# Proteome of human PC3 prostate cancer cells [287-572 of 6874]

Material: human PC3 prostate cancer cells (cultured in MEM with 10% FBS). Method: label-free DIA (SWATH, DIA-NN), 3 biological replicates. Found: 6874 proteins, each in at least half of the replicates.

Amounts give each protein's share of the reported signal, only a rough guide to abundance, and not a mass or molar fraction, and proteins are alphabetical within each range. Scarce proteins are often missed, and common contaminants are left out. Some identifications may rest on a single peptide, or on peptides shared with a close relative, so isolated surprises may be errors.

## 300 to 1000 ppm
  AARS1 – Alanine--tRNA ligase, cytoplasmic
  ACADVL – Very long-chain specific acyl-CoA dehydrogenase, mitochondrial
  ACOT7 – Cytosolic acyl coenzyme A thioester hydrolase
  ACP1 – Low molecular weight phosphotyrosine protein phosphatase
  ACTBL2 – Beta-actin-like protein 2
  ACTR2 – Actin-related protein 2
  ADH5 – Alcohol dehydrogenase class-3
  AK1 – Adenylate kinase isoenzyme 1
  AK2 – Adenylate kinase 2, mitochondrial
  AK4 – Adenylate kinase 4, mitochondrial
  ALDH3A2 – Aldehyde dehydrogenase family 3 member A2
  ALDH7A1 – Alpha-aminoadipic semialdehyde dehydrogenase
  ALDH9A1 – 4-trimethylaminobutyraldehyde dehydrogenase
  ANP32A – Acidic leucine-rich nuclear phosphoprotein 32 family member A
  ANXA1 – Annexin A1
  ANXA6 – Annexin A6
  AP2B1 – AP-2 complex subunit beta
  AP2M1 – AP-2 complex subunit mu
  APEH – Acylamino-acid-releasing enzyme
  APMAP – Adipocyte plasma membrane-associated protein
  APOBEC3C – DNA dC->dU-editing enzyme APOBEC-3C
  ARPC2 – Actin-related protein 2/3 complex subunit 2
  ARPC3 – Actin-related protein 2/3 complex subunit 3
  ARPC5 – Actin-related protein 2/3 complex subunit 5
  ASPH – Aspartyl/asparaginyl beta-hydroxylase
  ATAD3A – ATPase family AAA domain-containing protein 3A
  ATIC – Bifunctional purine biosynthesis protein ATIC
  ATP5F1C – ATP synthase F(1) complex subunit gamma, mitochondrial
  ATP5MG – ATP synthase F(0) complex subunit g, mitochondrial
  BCAP31 – B-cell receptor-associated protein 31
  BLVRA – Biliverdin reductase A
  BZW1 – eIF5-mimic protein 2
  CAPG – Macrophage-capping protein
  CAPN1 – Calpain-1 catalytic subunit
  CAPZB – F-actin-capping protein subunit beta
  CCT2 – T-complex protein 1 subunit beta
  CCT4 – T-complex protein 1 subunit delta
  CCT5 – T-complex protein 1 subunit epsilon
  CCT6A – T-complex protein 1 subunit zeta
  CDC37 – Hsp90 co-chaperone Cdc37
  CMPK1 – UMP-CMP kinase
  COPA – Coatomer subunit alpha
  COPB1 – Coatomer subunit beta
  COPB2 – Coatomer subunit beta'
  CORO1B – Coronin-1B
  COX4I1 – Cytochrome c oxidase subunit 4 isoform 1, mitochondrial
  COX5B – Cytochrome c oxidase subunit 5B, mitochondrial
  CPNE3 – Copine-3
  CRIP1 – Cysteine-rich protein 1
  CRIP2 – Cysteine-rich protein 2
  CTNNB1 – Catenin beta-1
  CTSC – Dipeptidyl peptidase 1
  CTSD – Cathepsin D
  CYB5R3 – NADH-cytochrome b5 reductase 3
  CYC1 – Cytochrome c1, heme protein, mitochondrial
  DARS1 – Aspartate--tRNA ligase, cytoplasmic
  DDT – D-dopachrome decarboxylase
  DDX39B – Spliceosome RNA helicase DDX39B
  DDX3X – ATP-dependent RNA helicase DDX3X
  DLAT – Dihydrolipoyllysine-residue acetyltransferase component of pyruvate dehydrogenase complex, mitochondrial
  DLD – Dihydrolipoyl dehydrogenase, mitochondrial
  DLST – Dihydrolipoyllysine-residue succinyltransferase component of 2-oxoglutarate dehydrogenase complex, mitochondrial
  DNAJB1 – DnaJ homolog subfamily B member 1
  DSTN – Destrin
  DYNC1H1 – Cytoplasmic dynein 1 heavy chain 1
  DYNLL2 – Dynein light chain 2, cytoplasmic
  EBP – 3-beta-hydroxysteroid-Delta(8),Delta(7)-isomerase
  ECHS1 – Enoyl-CoA hydratase, mitochondrial
  EHD1 – EH domain-containing protein 1
  EIF3G – Eukaryotic translation initiation factor 3 subunit G
  EIF3L – Eukaryotic translation initiation factor 3 subunit L
  EIF4A3 – Eukaryotic initiation factor 4A-III
  EIF4B – Eukaryotic translation initiation factor 4B
  EIF4G1 – Eukaryotic translation initiation factor 4 gamma 1
  EIF4H – Eukaryotic translation initiation factor 4H
  EIF5 – Eukaryotic translation initiation factor 5
  EIF6 – Eukaryotic translation initiation factor 6
  ELOB – Elongin-B
  ENO2 – Gamma-enolase
  EPHA2 – Ephrin type-A receptor 2
  EPHX1 – Epoxide hydrolase 1
  EPRS1 – Bifunctional glutamate/proline--tRNA ligase
  ERO1A – ERO1-like protein alpha
  ERP29 – Endoplasmic reticulum resident protein 29
  ETFB – Electron transfer flavoprotein subunit beta
  FAM162A – Protein FAM162A
  FASN – Fatty acid synthase
  FBL – rRNA 2'-O-methyltransferase fibrillarin
  FERMT2 – Fermitin family homolog 2
  FKBP2 – Peptidyl-prolyl cis-trans isomerase FKBP2
  FKBP3 – Peptidyl-prolyl cis-trans isomerase FKBP3
  FKBP9 – Peptidyl-prolyl cis-trans isomerase FKBP9
  FUS – RNA-binding protein FUS
  G3BP1 – Ras GTPase-activating protein-binding protein 1
  GART – Trifunctional purine biosynthetic protein adenosine-3
  GDPGP1 – GDP-D-glucose phosphorylase 1
  GET3 – ATPase GET3
  GFPT1 – Glutamine--fructose-6-phosphate aminotransferase [isomerizing] 1
  GFUS – GDP-L-fucose synthase
  GLO1 – Lactoylglutathione lyase
  GNAI2 – Guanine nucleotide-binding protein G(i) subunit alpha-2
  GNB4 – Guanine nucleotide-binding protein subunit beta-4
  GOLPH3 – Golgi phosphoprotein 3
  GOT2 – Aspartate aminotransferase, mitochondrial
  GSTK1 – Glutathione S-transferase kappa 1
  H2AZ1/H2AZ2 – Histone H2A.Z
  H2BC26 – Histone H2B type 3-B
  HADHA – Trifunctional enzyme subunit alpha, mitochondrial
  HADHB – Trifunctional enzyme subunit beta, mitochondrial
  HLA-A – HLA class I histocompatibility antigen, A alpha chain
  HM13 – Signal peptide peptidase
  HNRNPA0 – Heterogeneous nuclear ribonucleoprotein A0
  HPCAL1 – Hippocalcin-like protein 1
  HPGD – 15-hydroxyprostaglandin dehydrogenase [NAD(+)]
  HSD17B2 – 17-beta-hydroxysteroid dehydrogenase type 2
  HSPA4 – Heat shock 70 kDa protein 4
  HSPB1 – Heat shock protein beta-1
  HYOU1 – Hypoxia up-regulated protein 1
  ILF2 – Interleukin enhancer-binding factor 2
  ILF3 – Interleukin enhancer-binding factor 3
  IMPDH2 – Inosine-5'-monophosphate dehydrogenase 2
  IPO5 – Importin-5
  IPO7 – Importin-7
  IQGAP1 – Ras GTPase-activating-like protein IQGAP1
  ITGA3 – Integrin alpha-3
  ITGA6 – Integrin alpha-6
  KARS1 – Lysine--tRNA ligase
  KATNAL2 – Katanin p60 ATPase-containing subunit A-like 2
  KHSRP – Far upstream element-binding protein 2
  KPNA2 – Importin subunit alpha-1
  KRT7 – Keratin, type II cytoskeletal 7
  LAMP1 – Lysosome-associated membrane glycoprotein 1
  LAMP2 – Lysosome-associated membrane glycoprotein 2
  LASP1 – LIM and SH3 domain protein 1
  LMAN1 – Protein ERGIC-53
  LMAN2 – Vesicular integral-membrane protein VIP36
  LPCAT1 – Lysophosphatidylcholine acyltransferase 1
  LRPPRC – Leucine-rich PPR motif-containing protein, mitochondrial
  LRRC47 – Leucine-rich repeat-containing protein 47
  MARCKSL1 – MARCKS-related protein
  MGST1 – Microsomal glutathione S-transferase 1
  MYL12B/MYL12A – Myosin regulatory light chain 12B
  MYL9 – Myosin regulatory light polypeptide 9
  MYO1B – Unconventional myosin-Ib
  NADK2 – NAD kinase 2, mitochondrial
  NAMPT – Nicotinamide phosphoribosyltransferase
  NAP1L4 – Nucleosome assembly protein 1-like 4
  NAXE – NAD(P)H-hydrate epimerase
  NIBAN2 – Protein Niban 2
  NSF – Vesicle-fusing ATPase
  NSFL1C – NSFL1 cofactor p47
  NUTF2 – Nuclear transport factor 2
  OLA1 – Obg-like ATPase 1
  OTUB1 – Ubiquitin thioesterase OTUB1
  P4HA1 – Prolyl 4-hydroxylase subunit alpha-1
  PA2G4 – Proliferation-associated protein 2G4
  PACS1 – Phosphofurin acidic cluster sorting protein 1
  PARP1 – Poly [ADP-ribose] polymerase 1
  PCNA – Proliferating cell nuclear antigen
  PDCD6 – Programmed cell death protein 6
  PDCD6IP – Programmed cell death 6-interacting protein
  PDHA1 – Pyruvate dehydrogenase E1 component subunit alpha, somatic form, mitochondrial
  PDHB – Pyruvate dehydrogenase E1 component subunit beta, mitochondrial
  PFDN2 – Prefoldin subunit 2
  PFKL – ATP-dependent 6-phosphofructokinase, liver type
  PFN2 – Profilin-2
  PGLS – 6-phosphogluconolactonase
  PGRMC1 – Membrane-associated progesterone receptor component 1
  PLIN3 – Perilipin-3
  POLD1 – DNA polymerase delta catalytic subunit
  PPA2 – Inorganic pyrophosphatase 2, mitochondrial
  PPP2R1A – Serine/threonine-protein phosphatase 2A 65 kDa regulatory subunit A alpha isoform
  PRDX3 – Thioredoxin-dependent peroxide reductase, mitochondrial
  PRDX4 – Peroxiredoxin-4
  PSAP – Prosaposin
  PSMA2 – Proteasome subunit alpha type-2
  PSMA3 – Proteasome subunit alpha type-3
  PSMA4 – Proteasome subunit alpha type-4
  PSMA5 – Proteasome subunit alpha type-5
  PSMA6 – Proteasome subunit alpha type-6
  PSMB1 – Proteasome subunit beta type-1
  PSMB4 – Proteasome subunit beta type-4
  PSMB6 – Proteasome subunit beta type-6
  PSMC1 – 26S proteasome regulatory subunit 4
  PSMC2 – 26S proteasome regulatory subunit 7
  PSMC4 – 26S proteasome regulatory subunit 6B
  PSMC5 – 26S proteasome regulatory subunit 8
  PSMD14 – 26S proteasome non-ATPase regulatory subunit 14
  PSME2 – Proteasome activator complex subunit 2
  PTBP1 – Polypyrimidine tract-binding protein 1
  PXN – Paxillin
  QARS1 – Glutamine--tRNA ligase
  RAB5B – Ras-related protein Rab-5B
  RAB6A – Ras-related protein Rab-6A
  RBBP7 – Histone-binding protein RBBP7
  RCN1 – Reticulocalbin-1
  RECQL – ATP-dependent DNA helicase Q1
  RNH1 – Ribonuclease inhibitor
  RPL14 – Large ribosomal subunit protein eL14
  RPL17 – Large ribosomal subunit protein uL22
  RPL18A – Large ribosomal subunit protein eL20
  RPL19 – Large ribosomal subunit protein eL19
  RPL23A – Large ribosomal subunit protein uL23
  RPL30 – Large ribosomal subunit protein eL30
  RPL32 – Large ribosomal subunit protein eL32
  RPL35 – Large ribosomal subunit protein uL29
  RPL36AL – Ribosomal protein eL42-like
  RPL39/RPL39P5 – Large ribosomal subunit protein eL39
  RPLP2 – Large ribosomal subunit protein P2
  RPN1 – Dolichyl-diphosphooligosaccharide--protein glycosyltransferase subunit 1
  RPN2 – Dolichyl-diphosphooligosaccharide--protein glycosyltransferase subunit 2
  RPS17 – Small ribosomal subunit protein eS17
  RPS21 – Small ribosomal subunit protein eS21
  RPS23 – Small ribosomal subunit protein uS12
  RPS27 – Small ribosomal subunit protein eS27
  RPS5 – Small ribosomal subunit protein uS7
  RTCB – RNA-splicing ligase RtcB homolog
  RTN4 – Reticulon-4
  S100A10 – Protein S100-A10
  S100A11 – Protein S100-A11
  SCCPDH – Saccharopine dehydrogenase-like oxidoreductase
  SDHA – Succinate dehydrogenase [ubiquinone] flavoprotein subunit, mitochondrial
  SEC31A – Protein transport protein Sec31A
  SEC61A1 – Protein transport protein Sec61 subunit alpha isoform 1
  SEPTIN11 – Septin-11
  SEPTIN2 – Septin-2
  SEPTIN7 – Septin-7
  SEPTIN9 – Septin-9
  SERPINB5 – Serpin B5
  SERPINB6 – Serpin B6
  SF3B2 – Splicing factor 3B subunit 2
  SFN – 14-3-3 protein sigma
  SFPQ – Splicing factor, proline- and glutamine-rich
  SHMT2 – Serine hydroxymethyltransferase, mitochondrial
  SLC27A4 – Long-chain fatty acid transport protein 4
  SNRPD1 – Small nuclear ribonucleoprotein Sm D1
  SNRPD3 – Small nuclear ribonucleoprotein Sm D3
  SNRPE – Small nuclear ribonucleoprotein E
  SPTAN1 – Spectrin alpha chain, non-erythrocytic 1
  SRI – Sorcin
  SRM – Spermidine synthase
  SRSF1 – Serine/arginine-rich splicing factor 1
  SRSF3 – Serine/arginine-rich splicing factor 3
  SRSF6 – Serine/arginine-rich splicing factor 6
  SSB – Lupus La protein
  SSR1 – Translocon-associated protein subunit alpha
  STAT1 – Signal transducer and activator of transcription 1-alpha/beta
  STMN1 – Stathmin
  STT3A – Dolichyl-diphosphooligosaccharide--protein glycosyltransferase subunit STT3A
  SUB1 – Activated RNA polymerase II transcriptional coactivator p15
  SURF4 – Surfeit locus protein 4
  SYNGR2 – Synaptogyrin-2
  SYPL1 – Synaptophysin-like protein 1
  TAPBP – Tapasin
  TCP1 – T-complex protein 1 subunit alpha
  TFG – Protein TFG
  TMCO1 – Calcium load-activated calcium channel
  TMED10 – Transmembrane emp24 domain-containing protein 10
  TMEM109 – Voltage-gated monoatomic cation channel TMEM109
  TMX1 – Thioredoxin-related transmembrane protein 1
  TNPO1 – Transportin-1
  TOP1 – DNA topoisomerase 1
  TPD52L2 – Tumor protein D54
  TPM3 – Tropomyosin alpha-3 chain
  TPT1 – Translationally-controlled tumor protein
  TRAM1 – Translocating chain-associated membrane protein 1
  TUBB6 – Tubulin beta-6 chain
  TUFM – Elongation factor Tu, mitochondrial
  TWF1 – Twinfilin-1
  TWF2 – Twinfilin-2
  TXNL1 – Thioredoxin-like protein 1
  U2AF2 – Splicing factor U2AF 65 kDa subunit
  UBE2I – SUMO-conjugating enzyme UBC9
  UBE2M – NEDD8-conjugating enzyme Ubc12
  UBE2V1 – Ubiquitin-conjugating enzyme E2 variant 1
  UQCR10 – Cytochrome b-c1 complex subunit 9
  UQCRC1 – Cytochrome b-c1 complex subunit 1, mitochondrial
  UQCRQ – Cytochrome b-c1 complex subunit 8
  USP14 – Ubiquitin carboxyl-terminal hydrolase 14
  VAPA – Vesicle-associated membrane protein-associated protein A
  VAT1 – Synaptic vesicle membrane protein VAT-1 homolog
  VPS35 – Vacuolar protein sorting-associated protein 35
  XPO1 – Exportin-1
  XRCC6 – X-ray repair cross-complementing protein 6
  YBX1 – Y-box-binding protein 1
  YWHAQ – 14-3-3 protein theta